tmed-3 GOLD domain-containing protein in Caenorhabditis elegans [O44738]

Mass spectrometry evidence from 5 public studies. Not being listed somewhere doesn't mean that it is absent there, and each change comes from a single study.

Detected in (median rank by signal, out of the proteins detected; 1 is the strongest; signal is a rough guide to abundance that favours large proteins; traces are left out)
* young adult — #1200 of 4900 (1 study)
* whole animal — #1700 of 5000 (3 studies, 1600 to 2000)
* adult worm — #1400 of 2100 (1 study)